== TSR4 (20S rRNA accumulation protein 4) in Saccharomyces cerevisiae ==

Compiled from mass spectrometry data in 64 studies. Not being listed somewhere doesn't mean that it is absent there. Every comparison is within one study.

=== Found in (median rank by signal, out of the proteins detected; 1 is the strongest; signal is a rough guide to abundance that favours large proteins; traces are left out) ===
- cultured cells [#1400 of 3500 (59 studies, middle half 1100 to 1700)]
- colonies [#1500 of 2500 (1 study)]

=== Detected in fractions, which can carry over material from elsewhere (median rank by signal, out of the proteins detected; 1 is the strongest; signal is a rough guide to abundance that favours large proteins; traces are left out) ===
- cultured cells, soluble fraction [#640 of 2700 (2 studies, 580 to 700)]

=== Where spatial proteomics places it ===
- cytosol [yeast cells]

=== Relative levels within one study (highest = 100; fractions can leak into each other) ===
- fractions of cultured cells: whole 100, crude membranes 31, carbonate-washed membranes 19, ER membranes, Rtn1 immunoisolation 15
- fractions of cultured cells: cytosol 100, 3,000 g pellet 22, 1,000 g pellet 18, 24,000 g pellet 17, down to 78,000 g pellet 3

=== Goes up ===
- Saccharomyces cerevisiae anchor-away strain cells | 42 °C for 30 min vs 25 °C, control strain | 9.9× (n=3)
- Saccharomyces cerevisiae anchor-away strain cells | 42 °C for 30 min vs 25 °C, Hsf1-depleted Msn2/4-deleted cells | 17× (n=3)
- Saccharomyces cerevisiae anchor-away strain cells | Hsf1 depletion with Msn2/Msn4 deletion vs control strain, at 37 °C for 30 min | 2.9× (n=3)

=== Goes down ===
- soluble fraction of Saccharomyces cerevisiae cultures | 42 °C for 30 min vs 25 °C | 4.4× (n=6)
- soluble fraction of Saccharomyces cerevisiae cultures | 46 °C for 10 min vs 25 °C | 25× (n=3)
- soluble fraction of Saccharomyces cerevisiae cultures | 46 °C for 30 min vs 25 °C | 19× (n=3)
- Saccharomyces cerevisiae cells | ethanol vs glucose as carbon source, wild type | 1.6× (n=4)

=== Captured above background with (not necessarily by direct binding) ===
- FTP affinity purifications from Saccharomyces cerevisiae cells | wild-type uS5-FTP pull-down vs FTP alone | quantified only in uS5 wild type (n=4)

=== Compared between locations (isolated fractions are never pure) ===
- Saccharomyces cerevisiae cells expressing Elo3 bait grown in SCD complete medium | Elo3-isolated ER membranes vs whole cell lysate | 2.6× lower (n=3)
- Saccharomyces cerevisiae cells expressing Rtn1 bait grown in SCD complete medium | Rtn1-isolated ER membranes vs whole cell lysate | 2.6× lower (n=3)

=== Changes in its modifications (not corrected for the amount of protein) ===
- S151 phosphorylation (P25040): Saccharomyces cerevisiae cells grown in synthetic dextrose complete medium | rapamycin for 1 h vs untreated, in npr1 deletion cells | 5.8× lower (n=3)
- S151 phosphorylation (P25040): Saccharomyces cerevisiae wild-type cells grown in synthetic dextrose complete medium | nitrogen starvation vs exponential growth, wild type | 2.8× lower (n=6)
- S151 phosphorylation (P25040): Saccharomyces cerevisiae BY4741 cells | starvation vs exponential growth | 5.3× lower (n=2)
- S208 phosphorylation (P25040): Saccharomyces cerevisiae wild-type cells grown in synthetic dextrose complete medium | nitrogen starvation vs exponential growth, wild type | 2.8× lower (n=6)